CLEC14A, C-type lectin domain family 14 member A in Homo sapiens

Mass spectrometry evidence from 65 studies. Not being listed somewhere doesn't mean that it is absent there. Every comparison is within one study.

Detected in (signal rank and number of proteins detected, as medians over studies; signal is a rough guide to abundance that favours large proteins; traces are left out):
- left ventricle myocardium | no. 160 of 2700 (1 study)
- testis | no. 160 of 2000 (1 study)
- brain endothelial cells | no. 960 of 8500 (1 study)
- cardiac endothelial cells | no. 970 of 8400 (1 study)
- kidney endothelial cells | no. 1000 of 8500 (1 study)
- lung endothelial cells | no. 1000 of 8500 (1 study)
- blood outgrowth endothelial cells | no. 1100 of 8300 (1 study)
- urine | no. 390 of 1100 (9 studies, middle half 320 to 500)
- iPSC-derived endothelial cells | no. 1000 of 6700 (1 study)
- liver endothelial cells | no. 1300 of 8400 (1 study)
- brain microvascular endothelial cells | no. 1200 of 6500 (2 studies, 730 to 1600)
- endothelial colony forming cells | no. 1400 of 8300 (1 study)
- aortic endothelial cells | no. 1200 of 6100 (2 studies, 1000 to 1500)
- amniotic fluid | no. 720 of 1800 (1 study)
- HUVEC | no. 1600 of 6300 (6 studies, 540 to 2300)
- coronary artery endothelial cells | no. 1300 of 3900 (4 studies, 970 to 3100)
- endothelial cells | no. 1500 of 4300 (1 study)
- lung microvascular endothelial cells | no. 1600 of 4600 (1 study)
- internal thoracic artery endothelial cells | no. 1400 of 3000 (1 study)
- lung | no. 1700 of 3400 (5 studies, 1000 to 3100)
- umbilical vein endothelial cells | no. 2200 of 5900 (3 studies, 1300 to 2300)
- placenta barrier model | no. 2500 of 7000 (1 study)
- left ventricle | no. 2500 of 6200 (3 studies, 2500 to 2700)
- EA.hy926 cells | no. 3000 of 7900 (2 studies, 2700 to 3300)
- thoracic aorta | no. 2800 of 6800 (1 study)
- breast | no. 3100 of 7300 (1 study)
- right atrium | no. 2700 of 5200 (2 studies, 2500 to 2900)
- IMR-90 cells | no. 3300 of 7500 (1 study)
- left atrium | no. 2800 of 5300 (1 study)
- subcutaneous adipose tissue | no. 2700 of 4800 (2 studies, 2000 to 3400)
- liver sinusoidal endothelial cells | no. 3300 of 6800 (1 study)
- skeletal muscle | no. 2900 of 5100 (1 study)
- interventricular septum | no. 3000 of 5400 (1 study)
- NALM-6 cells | no. 5000 of 8100 (1 study)
- lentoid bodies | no. 5300 of 8700 (1 study)
- fibroblasts | no. 5200 of 7600 (1 study)

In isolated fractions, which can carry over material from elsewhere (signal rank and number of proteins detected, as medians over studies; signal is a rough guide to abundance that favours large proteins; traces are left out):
- HUVEC, extracellular matrix deposit | no. 130 of 1700 (1 study)
- urine, extracellular vesicles | no. 280 of 2800 (2 studies, 270 to 290)
- HUVEC, culture medium | no. 480 of 3100 (1 study)
- cerebral cortex, microvessels | no. 900 of 6100 (1 study)
- SEM cells, cell surface | no. 650 of 2400 (1 study)
- RS4;11 cells, cell surface | no. 690 of 2600 (1 study)
- IMR-90 cells, soluble fraction | no. 1400 of 7100 (1 study)

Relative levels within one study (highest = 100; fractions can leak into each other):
- SEM cells cell surface 100, RS4;11 cells cell surface 84, SUP-B15 cells cell surface 65, BV-173 cells cell surface 33
- 697 cells 100, NALM-6 cells 84, HAL-01 cells 83, ALL-PO cells 68, down to MOLT-3 cells 9
- white adipose tissue 100, stromal vascular fraction 74, adipocytes 16

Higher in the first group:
- doxycycline-induced EWSR1-FLI1 knockdown vs untreated [human A673 Ewing sarcoma cells with doxycycline-inducible EWSR1-FLI1 shRNA]: 3.1-fold (n=3)
- doxycycline-induced EWSR1-FLI1 knockdown vs untreated [human CHLA-10 Ewing sarcoma cells with doxycycline-inducible EWSR1-FLI1 shRNA]: 1.9-fold (n=3)
- 1% O2 vs 20% O2 for 7 days [primary human coronary artery endothelial cells cultured for 7 days]: 2.6-fold (n=5)
- doxycycline-induced EWSR1-ERG knockdown vs untreated [human EW-3 Ewing sarcoma cells with doxycycline-inducible EWSR1-ERG shRNA]: 2.7-fold (n=3)
- doxycycline-induced EWSR1-FLI1 knockdown vs untreated [human EW-7 Ewing sarcoma cells with doxycycline-inducible EWSR1-FLI1 shRNA]: 1.5-fold (n=3)
- iPSC-derived endothelial cells (day 21) vs undifferentiated iPSCs [human iPSC-derived endothelial cells vs human induced pluripotent stem cells]: quantified only in iEC (n=3)
- doxycycline-induced EWSR1-FLI1 knockdown vs untreated [human MHH-ES-1 Ewing sarcoma cells with doxycycline-inducible EWSR1-FLI1 shRNA]: 3.6-fold (n=3)
- doxycycline-induced EWSR1-FLI1 knockdown vs untreated [human POE Ewing sarcoma cells with doxycycline-inducible EWSR1-FLI1 shRNA]: 3.3-fold (n=3)
- doxycycline-induced EWSR1-FLI1 knockdown vs untreated [human RD-ES Ewing sarcoma cells with doxycycline-inducible EWSR1-FLI1 shRNA]: 1.6-fold (n=3)
- doxycycline-induced EWSR1-FLI1 knockdown vs untreated [human SK-ES-1 Ewing sarcoma cells with doxycycline-inducible EWSR1-FLI1 shRNA]: 1.6-fold (n=3)
- EZH2 inhibitor vs DMSO [human SU-DHL-6 diffuse large B cell lymphoma cells]: 2.8-fold (n=4)
- DOT1L inhibitor plus EZH2 inhibitor vs DMSO [human SU-DHL-6 diffuse large B cell lymphoma cells]: 1.6-fold (n=4)
- Sertoli cell only syndrome vs obstructive azoospermia with normal spermatogenesis [formalin-fixed paraffin-embedded testis biopsies from men with azoospermia]: 3.5-fold (n=9)

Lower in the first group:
- triple-negative breast tumor vs matched adjacent non-tumor tissue [surgically resected breast tissue from patients with triple-negative breast cancer]: 3.3-fold (n=9)
- replicative senescent vs proliferative [NP-40-soluble fraction of human IMR90 lung fibroblasts]: quantified only in Proliferative (n=4)
- replicative senescent vs proliferative, both ATP-supplemented [NP-40-soluble fraction of human IMR90 lung fibroblasts]: quantified only in Proliferative ATP (n=4)
- serum starvation (0.01% FBS, 1 day) vs complete medium [proliferative early-passage human IMR90 lung fibroblasts]: 2.2-fold (n=3)
- replicative senescent vs proliferative cells [human IMR90 lung fibroblasts]: quantified only in Proliferative (n=4)
- lung tumor vs normal tumor-adjacent tissue [lung tissue of non-small cell lung cancer patients]: 5.6-fold (n=25)
- TNF (24 h) vs untreated [cultured human lung microvascular endothelial cells]: 2-fold (n=3)
- CKD stage 3 vs healthy controls [urine of adult people]: 4.6-fold (n=6)
- CKD stage 5 vs healthy controls [urine of adult people]: 21-fold (n=6)
- CKD stage 5 vs CKD stage 1 [urine of adult people]: 13-fold (n=9)

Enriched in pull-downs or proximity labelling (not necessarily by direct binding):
- nanoparticle set A enrichment vs no nanoparticles [human cerebrospinal fluid peptides in the flow-through of mixed-mode anion exchange glycopeptide enrichment]: quantified only in Nanoparticle A (n=2)
- mEGFP-STXBP5 VAMP-like domain pull-down vs mEGFP alone [GFP-nanobody pull-downs from human endothelial cells expressing mEGFP-tagged proteins]: 3-fold (n=3)

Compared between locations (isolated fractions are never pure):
- primary adipocytes vs stromal vascular fraction [Homo sapiens]: 4.6-fold lower (n=7)
- blood outgrowth endothelial cells vs umbilical vein endothelial cells, both untreated [Homo sapiens]: 1.8-fold lower (n=3)
- isolated cerebral vessels vs bulk cortical tissue [cortical brain tissue of healthy adult humans]: 21-fold higher (n=4)
- immortalized HCMEC/D3 cells vs primary HBMVEC [Homo sapiens]: 2.3-fold lower (n=3)
- HUVECs vs iPSCs [Homo sapiens]: quantified only in HUVEC (n=3)
- RS4;11 B-ALL cells vs EBV B lymphoblastoid cells [Homo sapiens cell surface]: quantified only in RS4;11 (n=3)